# sapB – Putrescine export system permease protein SapB in Escherichia coli [P0AGH3]

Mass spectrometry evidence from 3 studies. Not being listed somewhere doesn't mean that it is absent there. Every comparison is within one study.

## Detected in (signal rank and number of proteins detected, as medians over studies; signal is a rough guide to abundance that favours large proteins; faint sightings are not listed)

biofilm: rank 1800 of 2600 (1 study)

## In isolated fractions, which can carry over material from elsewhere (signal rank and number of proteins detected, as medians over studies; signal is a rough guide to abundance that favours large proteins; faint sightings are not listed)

cultured cells, membrane vesicles, gradient fraction 4: rank 550 of 2000 (1 study)

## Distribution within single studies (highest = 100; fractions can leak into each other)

fractions of cultured cells: membrane vesicles, gradient fraction 4 100, membrane vesicles, gradient fraction 3 81, membrane vesicles, gradient fraction 5 80, membrane vesicles, gradient fraction 6 71, down to membrane vesicles, gradient fraction 8 27

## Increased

Escherichia coli ATCC 25922 grown to early stationary phase in Mueller-Hinton broth; nitroxoline-resistant mutant M7 vs wild type: 2× (n=4)